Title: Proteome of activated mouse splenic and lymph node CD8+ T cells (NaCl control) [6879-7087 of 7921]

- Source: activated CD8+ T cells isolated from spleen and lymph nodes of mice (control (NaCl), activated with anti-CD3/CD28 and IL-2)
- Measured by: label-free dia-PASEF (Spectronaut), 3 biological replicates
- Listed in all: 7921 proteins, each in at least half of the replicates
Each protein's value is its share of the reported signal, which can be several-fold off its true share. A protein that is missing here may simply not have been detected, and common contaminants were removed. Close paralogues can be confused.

Rank,Gene name,Description,Share (ppm),Detected in
6879,Fas,Tumor necrosis factor receptor superfamily member 6,5.4,3/3
6880,Vsir,V-type immunoglobulin domain-containing suppressor of T-cell activation,5.4,3/3
6881,Pcbp4,Poly(rC)-binding protein 4,5.4,3/3
6882,Mettl6,tRNA N(3)-cytidine methyltransferase METTL6,5.4,3/3
6883,Rbpms2,RNA-binding protein with multiple splicing 2,5.4,3/3
6884,Foxn3,Forkhead box protein N3,5.4,3/3
6885,Natd1,Protein NATD1,5.3,3/3
6886,Slc9a6,Sodium/hydrogen exchanger 6,5.3,3/3
6887,Ccdc15,Coiled-coil domain-containing protein 15,5.3,3/3
6888,Cbfa2t2,Protein CBFA2T2,5.3,3/3
6889,Scmh1,Polycomb protein SCMH1,5.3,3/3
6890,Pex26,Peroxisome assembly protein 26,5.3,3/3
6891,Pdp1,"[Pyruvate dehydrogenase [acetyl-transferring]]-phosphatase 1, mitochondrial",5.3,3/3
6892,Esrra,Steroid hormone receptor ERR1,5.3,3/3
6893,Med31,Mediator of RNA polymerase II transcription subunit 31,5.3,3/3
6894,Plekha1,Pleckstrin homology domain-containing family A member 1,5.3,3/3
6895,Dvl1,Segment polarity protein dishevelled homolog DVL-1,5.3,3/3
6896,Trmt13,tRNA:m(4)X modification enzyme TRM13 homolog,5.3,3/3
6897,Fut11,GDP-fucose protein O-fucosyltransferase 4,5.3,3/3
6898,1700030K09Rik,Uncharacterized protein C19orf44 homolog,5.3,3/3
6899,Sidt1,SID1 transmembrane family member 1,5.3,3/3
6900,Atp10a,Phospholipid-transporting ATPase VA,5.3,2/3
6901,Iqce,IQ domain-containing protein E,5.3,3/3
6902,Fbxo21,F-box only protein 21,5.3,3/3
6903,Rassf7,Ras association domain-containing protein 7,5.3,3/3
6904,Psen2,Presenilin-2,5.3,3/3
6905,Mfge8,Lactadherin,5.3,3/3
6906,Renbp,N-acylglucosamine 2-epimerase,5.3,2/3
6907,Llgl2,LLGL scribble cell polarity complex component 2,5.3,2/3
6908,Septin10,Septin-10,5.3,3/3
6909,Ulk1,Serine/threonine-protein kinase ULK1,5.3,3/3
6910,Phkb,Phosphorylase b kinase regulatory subunit beta,5.3,3/3
6911,Sfmbt1,Scm-like with four MBT domains protein 1,5.3,3/3
6912,Pank1,Pantothenate kinase 1,5.3,3/3
6913,Slc35a2,UDP-galactose translocator,5.2,3/3
6914,Dcaf10,DDB1- and CUL4-associated factor 10,5.2,3/3
6915,A630089N07Rik,RIKEN cDNA A630089N07 gene,5.2,3/3
6916,Trak2,"Trafficking protein, kinesin-binding 2",5.2,3/3
6917,Daglb,Diacylglycerol lipase-beta,5.2,3/3
6918,Gnptab,N-acetylglucosamine-1-phosphotransferase subunits alpha/beta,5.2,3/3
6919,Castor2,Cytosolic arginine sensor for mTORC1 subunit 2,5.2,3/3
6920,Rtel1,Regulator of telomere elongation helicase 1,5.2,3/3
6921,Mcm8,DNA helicase MCM8,5.2,3/3
6922,Chtf8,Chromosome transmission fidelity protein 8 homolog,5.2,3/3
6923,Phlpp2,PH domain leucine-rich repeat-containing protein phosphatase 2,5.2,3/3
6924,Nudt13,"NAD(P)H pyrophosphatase NUDT13, mitochondrial",5.2,3/3
6925,Nrm,Nurim,5.2,3/3
6926,Poc1a,POC1 centriolar protein homolog A,5.2,3/3
6927,Mgmt,Methylated-DNA--protein-cysteine methyltransferase,5.2,3/3
6928,Clip2,CAP-Gly domain-containing linker protein 2,5.2,3/3
6929,Aldh6a1,"Methylmalonate-semialdehyde/malonate-semialdehyde dehydrogenase [acylating], mitochondrial",5.2,3/3
6930,Kmt2c,Histone-lysine N-methyltransferase 2C,5.2,3/3
6931,Znf787,Zinc finger protein 787,5.2,3/3
6932,Tgif2,Homeobox protein TGIF2,5.2,3/3
6933,Zzz3,ZZ-type zinc finger-containing protein 3,5.2,3/3
6934,Mthfsd,Methenyltetrahydrofolate synthase domain-containing protein,5.2,3/3
6935,Tmppe,Transmembrane protein with metallophosphoesterase domain,5.2,3/3
6936,Rai14,Ankycorbin,5.2,3/3
6937,Cd99l2,CD99 antigen-like protein 2,5.2,3/3
6938,Wdtc1,WD and tetratricopeptide repeats protein 1,5.2,3/3
6939,Ppp1r13l,RelA-associated inhibitor,5.2,3/3
6940,Ccdc32,Coiled-coil domain-containing protein 32,5.2,3/3
6941,Rapgef1,Rap guanine nucleotide exchange factor (GEF) 1,5.2,3/3
6942,Saraf,Store-operated calcium entry-associated regulatory factor,5.2,3/3
6943,Mon1a,Vacuolar fusion protein MON1 homolog A,5.2,3/3
6944,Itgb1bp1,Integrin beta-1-binding protein 1,5.1,3/3
6945,Lrig1,Leucine-rich repeats and immunoglobulin-like domains protein 1,5.1,3/3
6946,Pkib,cAMP-dependent protein kinase inhibitor beta,5.1,3/3
6947,Taok2,Serine/threonine-protein kinase TAO2,5.1,3/3
6948,Hectd4,HECT domain E3 ubiquitin protein ligase 4,5.1,3/3
6949,Cdc14b,Dual specificity protein phosphatase CDC14B,5.1,3/3
6950,Pigo,GPI ethanolamine phosphate transferase 3,5.1,3/3
6951,Atp2b4,Plasma membrane calcium-transporting ATPase 4,5.1,3/3
6952,Ifgga5,Interferon-gamma-inducible GTPase Ifgga5 protein,5.1,3/3
6953,Atrn,Attractin,5.1,3/3
6954,Ccdc184,Coiled-coil domain-containing protein 184,5.1,3/3
6955,Ston1,Stonin-1,5.1,3/3
6956,Bet1,BET1 homolog,5.1,2/3
6957,Gm28043,E3 ubiquitin-protein ligase RNF8,5.1,3/3
6958,Usp22,Ubiquitin carboxyl-terminal hydrolase 22,5.1,3/3
6959,Arhgap31,Rho GTPase-activating protein 31,5.1,3/3
6960,Chek2,Serine/threonine-protein kinase Chk2,5.1,3/3
6961,Klhl2,Kelch-like protein 2,5.1,3/3
6962,Foxj2,Forkhead box protein J2,5.1,3/3
6963,Sav1,Protein salvador homolog 1,5.1,3/3
6964,Abcg2,Broad substrate specificity ATP-binding cassette transporter ABCG2,5.1,2/3
6965,Cabin1,Calcineurin binding protein 1,5,3/3
6966,Vps8,Vacuolar protein sorting-associated protein 8 homolog,5,3/3
6967,Tmem129,E3 ubiquitin-protein ligase TM129,5,3/3
6968,Ptp4a1,Protein tyrosine phosphatase type IVA 1,5,3/3
6969,Net1,Neuroepithelial cell-transforming gene 1 protein,5,3/3
6970,Actr3b,Actin-related protein 3B,5,3/3
6971,Ap5b1,AP-5 complex subunit beta-1,5,3/3
6972,Def8,Differentially expressed in FDCP 8,5,3/3
6973,Mbd4,Methyl-CpG-binding domain protein 4,5,3/3
6974,Prkag2,5'-AMP-activated protein kinase subunit gamma-2,5,3/3
6975,Furin,Furin,5,3/3
6976,Esco1,N-acetyltransferase ESCO1,5,3/3
6977,Tmem147,BOS complex subunit TMEM147,5,2/3
6978,Heca,"Hdc homolog, cell cycle regulator",5,3/3
6979,Pomgnt1,"Protein O-linked-mannose beta-1,2-N-acetylglucosaminyltransferase 1",5,2/3
6980,Usp40,Ubiquitin carboxyl-terminal hydrolase 40,5,3/3
6981,Fbxl14,F-box/LRR-repeat protein 14,5,3/3
6982,Eogt,EGF domain-specific O-linked N-acetylglucosamine transferase,5,3/3
6983,Kif18a,Kinesin-like protein KIF18A,5,3/3
6984,Slx4ip,Protein SLX4IP,5,3/3
6985,Tpst1,Protein-tyrosine sulfotransferase 1,5,3/3
6986,Rfx3,Transcription factor RFX3,5,3/3
6987,Brms1l,Breast cancer metastasis-suppressor 1-like protein,5,3/3
6988,Q5XFZ0,UPF0711 protein C18orf21 homolog,5,3/3
6989,Znf746,Zinc finger protein 746,5,3/3
6990,Sema4b,Semaphorin-4B,5,3/3
6991,Rassf3,Ras association domain-containing protein 3,5,3/3
6992,Nsun3,"tRNA (cytosine(34)-C(5))-methyltransferase, mitochondrial",5,3/3
6993,Pfkfb4,"6-phosphofructo-2-kinase/fructose-2,6-bisphosphatase 4",5,3/3
6994,Rnf19a,E3 ubiquitin-protein ligase RNF19A,5,3/3
6995,Rlf,Rearranged L-myc fusion sequence,5,3/3
6996,Prr14l,Proline-rich 14-like,5,3/3
6997,Gatad1,GATA zinc finger domain-containing protein 1,4.9,3/3
6998,Gramd2b,GRAM domain-containing protein 2B,4.9,3/3
6999,Ero1b,ERO1-like protein beta,4.9,3/3
7000,Sowahc,Ankyrin repeat domain-containing protein SOWAHC,4.9,3/3
7001,Lrrc42,Leucine-rich repeat-containing protein 42,4.9,3/3
7002,Msrb2,"Methionine-R-sulfoxide reductase B2, mitochondrial",4.9,3/3
7003,Rnf170,E3 ubiquitin-protein ligase RNF170,4.9,3/3
7004,Med6,Mediator of RNA polymerase II transcription subunit 6,4.9,3/3
7005,Nfkbie,NF-kappa-B inhibitor epsilon,4.9,3/3
7006,Mthfr,Methylenetetrahydrofolate reductase (NADPH),4.9,3/3
7007,Fmc1,Protein FMC1 homolog,4.9,3/3
7008,Pet100,"Protein PET100 homolog, mitochondrial",4.9,3/3
7009,Znf574,Zinc finger protein 574,4.9,3/3
7010,Tbc1d24,TBC1 domain family member 24,4.9,3/3
7011,Znf827,Zinc finger protein 827,4.9,3/3
7012,Ccdc77,Coiled-coil domain-containing protein 77,4.9,3/3
7013,Cd72,B-cell differentiation antigen CD72,4.9,3/3
7014,Hivep3,Transcription factor HIVEP3,4.9,3/3
7015,Usp32,Ubiquitin carboxyl-terminal hydrolase 32,4.9,3/3
7016,Rilpl1,RILP-like protein 1,4.9,3/3
7017,Casd1,N-acetylneuraminate (7)9-O-acetyltransferase,4.9,3/3
7018,Kifap3,Kinesin-associated protein 3,4.8,3/3
7019,Brwd3,Bromodomain and WD repeat-containing protein 3,4.8,3/3
7020,Traip,E3 ubiquitin-protein ligase TRAIP,4.8,3/3
7021,Ptp4a3,Protein tyrosine phosphatase type IVA 3,4.8,3/3
7022,Lratd2,LRAT domain-containing 1,4.8,3/3
7023,Nadsyn1,Glutamine-dependent NAD(+) synthetase,4.8,3/3
7024,Rab5b,Ras-related protein Rab-5B,4.8,3/3
7025,Lig4,DNA ligase 4,4.8,3/3
7026,Sdhaf3,"Succinate dehydrogenase assembly factor 3, mitochondrial",4.8,3/3
7027,Sema4c,Semaphorin-4C,4.8,3/3
7028,Rfxank,DNA-binding protein RFXANK,4.8,3/3
7029,Alg1,Chitobiosyldiphosphodolichol beta-mannosyltransferase,4.8,3/3
7030,Pik3ca,"Phosphatidylinositol 4,5-bisphosphate 3-kinase catalytic subunit alpha isoform",4.8,3/3
7031,Plod2,"Procollagen-lysine,2-oxoglutarate 5-dioxygenase 2",4.8,3/3
7032,Gnb1l,Guanine nucleotide-binding protein subunit beta-like protein 1,4.8,3/3
7033,Traf7,E3 ubiquitin-protein ligase TRAF7,4.8,3/3
7034,Ankrd13b,Ankyrin repeat domain-containing protein 13B,4.8,3/3
7035,2410002F23Rik,Friend virus susceptibility 1,4.8,3/3
7036,Milr1,Allergin-1,4.8,3/3
7037,Rad51c,DNA repair protein RAD51 homolog 3,4.8,3/3
7038,Atp7a,Copper-transporting ATPase 1,4.8,3/3
7039,Dynll2,"Dynein light chain 2, cytoplasmic",4.8,3/3
7040,Ccser2,Serine-rich coiled-coil domain-containing protein 2,4.8,3/3
7041,Klhl28,Kelch-like protein 28,4.8,3/3
7042,Cflar,CASP8 and FADD-like apoptosis regulator,4.8,3/3
7043,Chchd10,CHCH domain-containing protein,4.8,3/3
7044,Zfp275,Zinc finger protein 275,4.8,3/3
7045,Gorab,RAB6-interacting golgin,4.8,3/3
7046,Kdm8,Bifunctional peptidase and arginyl-hydroxylase JMJD5,4.7,3/3
7047,Rab32,Ras-related protein Rab-32,4.7,3/3
7048,Akr1b7,Aldo-keto reductase family 1 member B7,4.7,3/3
7049,Ogdhl,Oxoglutarate dehydrogenase (succinyl-transferring),4.7,3/3
7050,Btbd10,BTB/POZ domain-containing protein 10,4.7,3/3
7051,Taf9b,Transcription initiation factor TFIID subunit 9B,4.7,3/3
7052,Kif5c,Kinesin heavy chain isoform 5C,4.7,3/3
7053,Dcaf17,DDB1- and CUL4-associated factor 17,4.7,3/3
7054,Sugp2,SURP and G-patch domain-containing protein 2,4.7,3/3
7055,Casp9,Caspase-9,4.7,3/3
7056,Tnk2,Activated CDC42 kinase 1,4.7,3/3
7057,Elac1,Zinc phosphodiesterase ELAC protein 1,4.7,2/3
7058,Tcp11l2,T-complex protein 11-like protein 2,4.7,3/3
7059,Zmynd19,Zinc finger MYND domain-containing protein 19,4.7,3/3
7060,Usb1,U6 snRNA phosphodiesterase 1,4.7,3/3
7061,Fzr1,Fizzy-related protein homolog,4.7,3/3
7062,Map2k6,Dual specificity mitogen-activated protein kinase kinase 6,4.7,3/3
7063,Cep128,Centrosomal protein of 128 kDa,4.7,3/3
7064,Bltp1,Bridge-like lipid transfer protein family member 1,4.7,3/3
7065,Plekhm2,Pleckstrin homology domain-containing family M member 2,4.7,3/3
7066,Rp2,Protein XRP2,4.7,3/3
7067,Iqsec1,IQ motif and SEC7 domain-containing protein 1,4.7,3/3
7068,Ung,Uracil-DNA glycosylase,4.7,3/3
7069,Sbno2,Protein strawberry notch homolog 2,4.7,3/3
7070,Qser1,Glutamine and serine-rich protein 1,4.7,3/3
7071,Zfp110,Zinc finger protein 110,4.7,3/3
7072,Lrrc45,Leucine-rich repeat-containing protein 45,4.7,3/3
7073,Dnal1,Dynein axonemal light chain 1,4.7,3/3
7074,Zbed6,Zinc finger BED domain-containing protein 6,4.7,3/3
7075,Cd36,Platelet glycoprotein 4,4.7,3/3
7076,Tmem41b,Transmembrane protein 41B,4.7,3/3
7077,Plcb2,"1-phosphatidylinositol 4,5-bisphosphate phosphodiesterase beta-2",4.7,3/3
7078,Ufsp1,Ufm1-specific protease 1,4.6,3/3
7079,Gpx7,Glutathione peroxidase 7,4.6,3/3
7080,Npl,N-acetylneuraminate lyase,4.6,3/3
7081,Pnpla2,Patatin-like phospholipase domain-containing protein 2,4.6,3/3
7082,Kif7,Kinesin-like protein KIF7,4.6,3/3
7083,Ikbip,Inhibitor of nuclear factor kappa-B kinase-interacting protein,4.6,3/3
7084,Prelid1,"PRELI domain-containing protein 1, mitochondrial",4.6,3/3
7085,Ercc8,DNA excision repair protein ERCC-8,4.6,3/3
7086,Tmem120b,Transmembrane protein 120B,4.6,3/3
7087,Fancl,E3 ubiquitin-protein ligase FANCL,4.6,3/3